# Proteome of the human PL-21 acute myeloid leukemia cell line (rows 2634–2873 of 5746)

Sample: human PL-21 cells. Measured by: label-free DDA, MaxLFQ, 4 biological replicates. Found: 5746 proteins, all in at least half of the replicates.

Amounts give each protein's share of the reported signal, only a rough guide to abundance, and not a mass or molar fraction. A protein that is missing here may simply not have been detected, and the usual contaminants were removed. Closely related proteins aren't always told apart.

TRIP11 (Thyroid receptor-interacting protein 11) [Q15643]: 39 ppm; ALKBH1 (Nucleic acid dioxygenase ALKBH1) [Q13686]: 39 ppm, seen in 3 of 4; GTF2B (Transcription initiation factor IIB) [Q00403]: 39 ppm; SNAP29 (Synaptosomal-associated protein 29) [O95721]: 39 ppm; POLR1E (DNA-directed RNA polymerase I subunit RPA49) [Q9GZS1]: 39 ppm; MMUT (Methylmalonyl-CoA mutase, mitochondrial) [P22033]: 39 ppm; SFSWAP (Splicing factor, suppressor of white-apricot homolog) [Q12872]: 39 ppm; DNAJC10 (DnaJ homolog subfamily C member 10) [Q8IXB1]: 39 ppm; GFUS (GDP-L-fucose synthase) [Q13630]: 39 ppm; SMC5 (Structural maintenance of chromosomes protein 5) [Q8IY18]: 39 ppm; MTA1 (Metastasis-associated protein MTA1) [Q13330]: 39 ppm; MRPL45 (Large ribosomal subunit protein mL45) [Q9BRJ2]: 39 ppm; NCAPD3 (Condensin-2 complex subunit D3) [P42695]: 39 ppm; UPF2 (Regulator of nonsense transcripts 2) [Q9HAU5]: 39 ppm; RAB9A (Ras-related protein Rab-9A) [P51151]: 39 ppm; BABAM2 (BRISC and BRCA1-A complex member 2) [Q9NXR7]: 39 ppm; SLC44A1 (Choline transporter-like protein 1) [Q8WWI5]: 39 ppm; COX7A2 (Cytochrome c oxidase subunit 7A2, mitochondrial) [P14406]: 39 ppm; GLMN (Glomulin) [Q92990]: 39 ppm; ARMT1 (Damage-control phosphatase ARMT1) [Q9H993]: 39 ppm; GALNT1 (Polypeptide N-acetylgalactosaminyltransferase 1) [Q10472]: 39 ppm.
GGA2 (ADP-ribosylation factor-binding protein GGA2) [Q9UJY4]: 39 ppm; NAGA (Alpha-N-acetylgalactosaminidase) [P17050]: 39 ppm; RAD23A (UV excision repair protein RAD23 homolog A) [P54725]: 39 ppm; DCTD (Deoxycytidylate deaminase) [P32321]: 39 ppm; ASL (Argininosuccinate lyase) [P04424]: 39 ppm; DEFB1 (Beta-defensin 1) [P60022]: 39 ppm; EXOSC9 (Exosome complex component RRP45) [Q06265]: 39 ppm; MCU (Calcium uniporter protein, mitochondrial) [Q8NE86]: 38 ppm; STX4 (Syntaxin-4) [Q12846]: 38 ppm; WIZ (Protein Wiz) [O95785]: 38 ppm; THOC6 (THO complex subunit 6) [Q86W42]: 38 ppm; SLC25A19 (Mitochondrial thiamine pyrophosphate carrier) [Q9HC21]: 38 ppm; KYAT3 (Kynurenine--oxoglutarate transaminase 3) [Q6YP21]: 38 ppm; NIF3L1 (NIF3-like protein 1) [Q9GZT8]: 38 ppm; MFSD10 (Major facilitator superfamily domain-containing protein 10) [Q14728]: 38 ppm; TRMT1L (tRNA (guanine(27)-N(2))-dimethyltransferase) [Q7Z2T5]: 38 ppm; C8orf33 (UPF0488 protein C8orf33) [Q9H7E9]: 38 ppm; BRD2 (Bromodomain-containing protein 2) [P25440]: 38 ppm; SDF4 (45 kDa calcium-binding protein) [Q9BRK5]: 38 ppm; METTL9 (Protein-L-histidine N-pros-methyltransferase) [Q9H1A3]: 38 ppm; INTS4 (Integrator complex subunit 4) [Q96HW7]: 38 ppm.
UQCR10 (Cytochrome b-c1 complex subunit 9) [Q9UDW1]: 38 ppm; RIC8A (Chaperone Ric-8A) [Q9NPQ8]: 38 ppm; MRPS26 (Small ribosomal subunit protein mS26) [Q9BYN8]: 38 ppm; IST1 (IST1 homolog) [P53990]: 38 ppm; ZC3H13 (Zinc finger CCCH domain-containing protein 13) [Q5T200]: 38 ppm; EMC8 (ER membrane protein complex subunit 8) [O43402]: 38 ppm; PPHLN1 (Periphilin-1) [Q8NEY8]: 38 ppm; FUCA1 (Tissue alpha-L-fucosidase) [P04066]: 38 ppm; AAMP (Angio-associated migratory cell protein) [Q13685]: 38 ppm; NDUFA13 (NADH dehydrogenase [ubiquinone] 1 alpha subcomplex subunit 13) [Q9P0J0]: 38 ppm; PQBP1 (Polyglutamine-binding protein 1) [O60828]: 38 ppm; RER1 (Protein RER1) [O15258]: 38 ppm; SMAD4 (Mothers against decapentaplegic homolog 4) [Q13485]: 38 ppm; MOV10 (Helicase MOV-10) [Q9HCE1]: 38 ppm; SELENOH (Selenoprotein H) [Q8IZQ5]: 38 ppm; SMAP2 (Stromal membrane-associated protein 2) [Q8WU79]: 38 ppm; MRPS35 (Small ribosomal subunit protein mS35) [P82673]: 38 ppm; LCLAT1 (Lysocardiolipin acyltransferase 1) [Q6UWP7]: 38 ppm; SCD (Stearoyl-CoA desaturase) [O00767]: 38 ppm; RRP8 (Ribosomal RNA-processing protein 8) [O43159]: 38 ppm; ACY1 (Aminoacylase-1) [Q03154]: 37 ppm.
UBE3C (Ubiquitin-protein ligase E3C) [Q15386]: 37 ppm; VAMP7 (Vesicle-associated membrane protein 7) [P51809]: 37 ppm; MAP3K7 (Mitogen-activated protein kinase kinase kinase 7) [O43318]: 37 ppm; RPF2 (Ribosome production factor 2 homolog) [Q9H7B2]: 37 ppm; AGK (Acylglycerol kinase, mitochondrial) [Q53H12]: 37 ppm; PRMT3 (Protein arginine N-methyltransferase 3) [O60678]: 37 ppm; UTP3 (Something about silencing protein 10) [Q9NQZ2]: 37 ppm; HELLS (Lymphoid-specific helicase) [Q9NRZ9]: 37 ppm; TOM1 (Target of Myb1 membrane trafficking protein) [O60784]: 37 ppm; MORC3 (MORC family CW-type zinc finger protein 3) [Q14149]: 37 ppm; H1-0 (Histone H1.0) [P07305]: 37 ppm; AGFG1 (Arf-GAP domain and FG repeat-containing protein 1) [P52594]: 37 ppm; SFXN3 (Sideroflexin-3) [Q9BWM7]: 37 ppm; GID8 (Glucose-induced degradation protein 8 homolog) [Q9NWU2]: 37 ppm; MAP2K3 (Dual specificity mitogen-activated protein kinase kinase 3) [P46734]: 37 ppm; CTDSPL2 (CTD small phosphatase-like protein 2) [Q05D32]: 37 ppm; GGA1 (ADP-ribosylation factor-binding protein GGA1) [Q9UJY5]: 37 ppm; KIAA0930 (Uncharacterized protein KIAA0930) [Q6ICG6]: 37 ppm; DIP2B (Disco-interacting protein 2 homolog B) [Q9P265]: 37 ppm; MYH14 (Myosin-14) [Q7Z406]: 37 ppm; EHD4 (EH domain-containing protein 4) [Q9H223]: 37 ppm.
PPWD1 (Peptidylprolyl isomerase domain and WD repeat-containing protein 1) [Q96BP3]: 37 ppm; FOCAD (Focadhesin) [Q5VW36]: 37 ppm; MAGT1 (Dolichyl-diphosphooligosaccharide--protein glycosyltransferase subunit MAGT1) [Q9H0U3]: 37 ppm; HERC4 (Probable E3 ubiquitin-protein ligase HERC4) [Q5GLZ8]: 37 ppm; SREK1 (Splicing regulatory glutamine/lysine-rich protein 1) [Q8WXA9]: 37 ppm; FLI1 (Friend leukemia integration 1 transcription factor) [Q01543]: 37 ppm; LTV1 (Protein LTV1 homolog) [Q96GA3]: 37 ppm; TRAPPC8 (Trafficking protein particle complex subunit 8) [Q9Y2L5]: 37 ppm; CYBA (Cytochrome b-245 light chain) [P13498]: 37 ppm; RBM42 (RNA-binding protein 42) [Q9BTD8]: 37 ppm; WRNIP1 (ATPase WRNIP1) [Q96S55]: 37 ppm; INTS5 (Integrator complex subunit 5) [Q6P9B9]: 36 ppm; NBAS (NBAS subunit of NRZ tethering complex) [A2RRP1]: 36 ppm; THUMPD3 (tRNA (guanine(6)-N(2))-methyltransferase THUMP3) [Q9BV44]: 36 ppm; SLC7A1 (High affinity cationic amino acid transporter 1) [P30825]: 36 ppm; DHODH (Dihydroorotate dehydrogenase (quinone), mitochondrial) [Q02127]: 36 ppm; AK6 (Adenylate kinase isoenzyme 6) [Q9Y3D8]: 36 ppm; POLE3 (DNA polymerase epsilon subunit 3) [Q9NRF9]: 36 ppm; LPCAT3 (Lysophospholipid acyltransferase 5) [Q6P1A2]: 36 ppm; MRPL11 (Large ribosomal subunit protein uL11m) [Q9Y3B7]: 36 ppm; CD81 (CD81 antigen) [P60033]: 36 ppm.
SNAPIN (SNARE-associated protein Snapin) [O95295]: 36 ppm; MYO5A (Unconventional myosin-Va) [Q9Y4I1]: 36 ppm; MBOAT7 (Membrane-bound acylglycerophosphatidylinositol O-acyltransferase MBOAT7) [Q96N66]: 36 ppm; ANAPC1 (Anaphase-promoting complex subunit 1) [Q9H1A4]: 36 ppm; WDR46 (WD repeat-containing protein 46) [O15213]: 36 ppm; HSPA4L (Heat shock 70 kDa protein 4L) [O95757]: 36 ppm; WASHC4 (WASH complex subunit 4) [Q2M389]: 36 ppm; MRPL15 (Large ribosomal subunit protein uL15m) [Q9P015]: 36 ppm; ERC1 (ELKS/Rab6-interacting/CAST family member 1) [Q8IUD2]: 36 ppm; CEBPB (CCAAT/enhancer-binding protein beta) [P17676]: 36 ppm; RABEP2 (Rab GTPase-binding effector protein 2) [Q9H5N1]: 36 ppm; TACO1 (Translational activator of cytochrome c oxidase 1) [Q9BSH4]: 36 ppm; DIS3L2 (DIS3-like exonuclease 2) [Q8IYB7]: 36 ppm; VPS33B (Vacuolar protein sorting-associated protein 33B) [Q9H267]: 36 ppm; PDCL3 (Phosducin-like protein 3) [Q9H2J4]: 36 ppm; FAM98A (Protein FAM98A) [Q8NCA5]: 36 ppm; PLCB2 (1-phosphatidylinositol 4,5-bisphosphate phosphodiesterase beta-2) [Q00722]: 36 ppm; SPI1 (Transcription factor PU.1) [P17947]: 36 ppm; NELFB (Negative elongation factor B) [Q8WX92]: 36 ppm; SEC24A (Protein transport protein Sec24A) [O95486]: 36 ppm; GOLGA2 (Golgin subfamily A member 2) [Q08379]: 36 ppm.
RPP30 (Ribonuclease P protein subunit p30) [P78346]: 36 ppm; ERCC2 (General transcription and DNA repair factor IIH helicase subunit XPD) [P18074]: 36 ppm; BABAM1 (BRISC and BRCA1-A complex member 1) [Q9NWV8]: 36 ppm; ACAP2 (Arf-GAP with coiled-coil, ANK repeat and PH domain-containing protein 2) [Q15057]: 36 ppm; CLPTM1L (Lipid scramblase CLPTM1L) [Q96KA5]: 35 ppm; STK39 (STE20/SPS1-related proline-alanine-rich protein kinase) [Q9UEW8]: 35 ppm; ARPP19 (cAMP-regulated phosphoprotein 19) [P56211]: 35 ppm; ZMYM2 (Zinc finger MYM-type protein 2) [Q9UBW7]: 35 ppm; NUP35 (Nucleoporin NUP35) [Q8NFH5]: 35 ppm; PIK3CG (Phosphatidylinositol 4,5-bisphosphate 3-kinase catalytic subunit gamma isoform) [P48736]: 35 ppm; NDUFA6 (NADH dehydrogenase [ubiquinone] 1 alpha subcomplex subunit 6) [P56556]: 35 ppm; PPP4C (Serine/threonine-protein phosphatase 4 catalytic subunit) [P60510]: 35 ppm; DOCK7 (Dedicator of cytokinesis protein 7) [Q96N67]: 35 ppm; PEX11B (Peroxisomal membrane protein 11B) [O96011]: 35 ppm; FTH1 (Ferritin heavy chain) [P02794]: 35 ppm; PRKRA (Interferon-inducible double-stranded RNA-dependent protein kinase activator A) [O75569]: 35 ppm; PPM1F (Protein phosphatase 1F) [P49593]: 35 ppm; NDUFAF3 (NADH dehydrogenase [ubiquinone] 1 alpha subcomplex assembly factor 3) [Q9BU61]: 35 ppm; PCIF1 (mRNA (2'-O-methyladenosine-N(6)-)-methyltransferase) [Q9H4Z3]: 35 ppm; PPP1R27 (Protein phosphatase 1 regulatory subunit 27) [Q86WC6]: 35 ppm; TRAF3IP3 (TRAF3-interacting JNK-activating modulator) [Q9Y228]: 35 ppm.
ARRB2 (Beta-arrestin-2) [P32121]: 35 ppm; ATF1 (Cyclic AMP-dependent transcription factor ATF-1) [P18846]: 35 ppm; TOLLIP (Toll-interacting protein) [Q9H0E2]: 35 ppm; CLCN7 (H(+)/Cl(-) exchange transporter 7) [P51798]: 35 ppm; ARF6 (ADP-ribosylation factor 6) [P62330]: 35 ppm; TMEM165 (Putative divalent cation/proton antiporter TMEM165) [Q9HC07]: 35 ppm; MCRIP1 (Mapk-regulated corepressor-interacting protein 1) [C9JLW8]: 35 ppm; CHAF1B (Chromatin assembly factor 1 subunit B) [Q13112]: 35 ppm; TRAPPC3 (Trafficking protein particle complex subunit 3) [O43617]: 35 ppm; MTMR6 (Phosphatidylinositol-3,5-bisphosphate 3-phosphatase MTMR6) [Q9Y217]: 35 ppm; NDUFB5 (NADH dehydrogenase [ubiquinone] 1 beta subcomplex subunit 5, mitochondrial) [O43674]: 35 ppm; PIP4K2A (Phosphatidylinositol 5-phosphate 4-kinase type-2 alpha) [P48426]: 35 ppm; CNOT3 (CCR4-NOT transcription complex subunit 3) [O75175]: 35 ppm; USP47 (Ubiquitin carboxyl-terminal hydrolase 47) [Q96K76]: 35 ppm; ISOC1 (Isochorismatase domain-containing protein 1) [Q96CN7]: 35 ppm; HMG20A (High mobility group protein 20A) [Q9NP66]: 35 ppm; GSK3B (Glycogen synthase kinase-3 beta) [P49841]: 35 ppm; BACC1 (BPTF-associated chromatin complex component 1) [Q8IXM2]: 34 ppm; CD82 (CD82 antigen) [P27701]: 34 ppm; GTF3C4 (General transcription factor 3C polypeptide 4) [Q9UKN8]: 34 ppm; DCAF1 (DDB1- and CUL4-associated factor 1) [Q9Y4B6]: 34 ppm.
SUMF2 (Inactive C-alpha-formylglycine-generating enzyme 2) [Q8NBJ7]: 34 ppm; PTPRE (Receptor-type tyrosine-protein phosphatase epsilon) [P23469]: 34 ppm; TRMT2A (tRNA (uracil-5-)-methyltransferase homolog A) [Q8IZ69]: 34 ppm; MRPL9 (Large ribosomal subunit protein bL9m) [Q9BYD2]: 34 ppm; CD33 (Myeloid cell surface antigen CD33) [P20138]: 34 ppm; ZCCHC8 (Zinc finger CCHC domain-containing protein 8) [Q6NZY4]: 34 ppm; ARHGAP25 (Rho GTPase-activating protein 25) [P42331]: 34 ppm; SLC39A11 (Zinc transporter ZIP11) [Q8N1S5]: 34 ppm; CENPB (Major centromere autoantigen B) [P07199]: 34 ppm; KIAA1143 (Uncharacterized protein KIAA1143) [Q96AT1]: 34 ppm; SEC24B (Protein transport protein Sec24B) [O95487]: 34 ppm; VPS35L (VPS35 endosomal protein-sorting factor-like) [Q7Z3J2]: 34 ppm; PRPSAP1 (Phosphoribosyl pyrophosphate synthase-associated protein 1) [Q14558]: 34 ppm; BUB1B (Mitotic checkpoint serine/threonine-protein kinase BUB1 beta) [O60566]: 34 ppm; ITCH (E3 ubiquitin-protein ligase Itchy homolog) [Q96J02]: 34 ppm; PIR (Pirin) [O00625]: 34 ppm; HMGCL (Hydroxymethylglutaryl-CoA lyase, mitochondrial) [P35914]: 34 ppm; CHP1 (Calcineurin B homologous protein 1) [Q99653]: 34 ppm; MCFD2 (Multiple coagulation factor deficiency protein 2) [Q8NI22]: 34 ppm; FHL3 (Four and a half LIM domains protein 3) [Q13643]: 34 ppm; ARMC8 (Armadillo repeat-containing protein 8) [Q8IUR7]: 34 ppm.
CAMK2G (Calcium/calmodulin-dependent protein kinase type II subunit gamma) [Q13555]: 34 ppm; TMED3 (Transmembrane emp24 domain-containing protein 3) [Q9Y3Q3]: 34 ppm; PTCD1 (Pentatricopeptide repeat-containing protein 1, mitochondrial) [O75127]: 34 ppm; ERCC5 (DNA excision repair protein ERCC-5) [P28715]: 34 ppm; CMSS1 (Protein CMSS1) [Q9BQ75]: 34 ppm; SEPTIN8 (Septin-8) [Q92599]: 34 ppm; MYG1 (MYG1 exonuclease) [Q9HB07]: 34 ppm; TRA2A (Transformer-2 protein homolog alpha) [Q13595]: 34 ppm; ATP6V1D (V-type proton ATPase subunit D) [Q9Y5K8]: 34 ppm; CCNA2 (Cyclin-A2) [P20248]: 34 ppm; MPG (DNA-3-methyladenine glycosylase) [P29372]: 33 ppm; MRPL10 (Large ribosomal subunit protein uL10m) [Q7Z7H8]: 33 ppm; CIAO2B (Cytosolic iron-sulfur assembly component 2B) [Q9Y3D0]: 33 ppm; AURKB (Aurora kinase B) [Q96GD4]: 33 ppm; GNPAT (Dihydroxyacetone phosphate acyltransferase) [O15228]: 33 ppm; ANKRD17 (Ankyrin repeat domain-containing protein 17) [O75179]: 33 ppm; LEMD3 (Inner nuclear membrane protein Man1) [Q9Y2U8]: 33 ppm; SUZ12 (Polycomb protein SUZ12) [Q15022]: 33 ppm; TSC22D4 (TSC22 domain family protein 4) [Q9Y3Q8]: 33 ppm; LRRFIP2 (Leucine-rich repeat flightless-interacting protein 2) [Q9Y608]: 33 ppm; CISD1 (CDGSH iron-sulfur domain-containing protein 1) [Q9NZ45]: 33 ppm.
FYTTD1 (UAP56-interacting factor) [Q96QD9]: 33 ppm; RTTN (Rotatin) [Q86VV8]: 33 ppm, seen in 2 of 4; NELFCD (Negative elongation factor C/D) [Q8IXH7]: 33 ppm; UBL4A (Ubiquitin-like protein 4A) [P11441]: 33 ppm; SLBP (Histone RNA hairpin-binding protein) [Q14493]: 33 ppm; NDUFV2 (NADH dehydrogenase [ubiquinone] flavoprotein 2, mitochondrial) [P19404]: 33 ppm; DDX52 (Probable ATP-dependent RNA helicase DDX52) [Q9Y2R4]: 33 ppm; FNTB (Protein farnesyltransferase subunit beta) [P49356]: 33 ppm; HAX1 (HCLS1-associated protein X-1) [O00165]: 33 ppm; THOC7 (THO complex subunit 7) [Q6I9Y2]: 33 ppm; CLCC1 (Chloride channel CLIC-like protein 1) [Q96S66]: 33 ppm; WTAP (Pre-mRNA-splicing regulator WTAP) [Q15007]: 33 ppm; MRPS18A (Large ribosomal subunit protein mL66) [Q9NVS2]: 33 ppm; LAMTOR3 (Ragulator complex protein LAMTOR3) [Q9UHA4]: 33 ppm; PHKB (Phosphorylase b kinase regulatory subunit beta) [Q93100]: 33 ppm; NAXD (ATP-dependent (S)-NAD(P)H-hydrate dehydratase) [Q8IW45]: 33 ppm; RNASE2 (Non-secretory ribonuclease) [P10153]: 33 ppm; MAZ (Myc-associated zinc finger protein) [P56270]: 33 ppm; NFKB1 (Nuclear factor NF-kappa-B p105 subunit) [P19838]: 33 ppm; DIMT1 (Dimethyladenosine transferase) [Q9UNQ2]: 33 ppm; ADGRG3 (Adhesion G protein-coupled receptor G3) [Q86Y34]: 33 ppm, seen in 3 of 4.
CHMP6 (Charged multivesicular body protein 6) [Q96FZ7]: 33 ppm; CNOT2 (CCR4-NOT transcription complex subunit 2) [Q9NZN8]: 33 ppm; ANKFY1 (Rabankyrin-5) [Q9P2R3]: 33 ppm; TAB1 (TGF-beta-activated kinase 1 and MAP3K7-binding protein 1) [Q15750]: 33 ppm; ISG15 (Ubiquitin-like protein ISG15) [P05161]: 33 ppm; UBE2L6 (Ubiquitin/ISG15-conjugating enzyme E2 L6) [O14933]: 33 ppm; RABL3 (Rab-like protein 3) [Q5HYI8]: 33 ppm; NOL10 (Nucleolar protein 10) [Q9BSC4]: 33 ppm; EXOSC7 (Exosome complex component RRP42) [Q15024]: 33 ppm.